CD9 – Tetraspanin in Gallus gallus [Q9IBC9]

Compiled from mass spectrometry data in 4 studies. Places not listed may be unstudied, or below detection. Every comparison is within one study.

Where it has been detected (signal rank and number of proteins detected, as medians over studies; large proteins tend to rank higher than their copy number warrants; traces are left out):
• embryonic fibroblasts	no. 1400 of 2300 (1 study)
• midbrain	no. 3600 of 5800 (1 study)

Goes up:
• chondrogenic micromass cultures from chicken embryonic limb bud chondroprogenitor cells; day 15 vs day 1 of chondrogenic culture: quantified only in Day 15 (n=3)
• chondrogenic micromass cultures from chicken embryonic limb bud chondroprogenitor cells; day 6 vs day 1 of chondrogenic culture: quantified only in Day 6 (n=3)

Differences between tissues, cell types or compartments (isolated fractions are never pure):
• Gallus gallus embryo cells; migrasomes (collagen) vs cell body: 2.6-fold higher (n=3)
• Gallus gallus embryo cells; migrasomes (trypsin) vs cell body: 2.5-fold higher (n=2)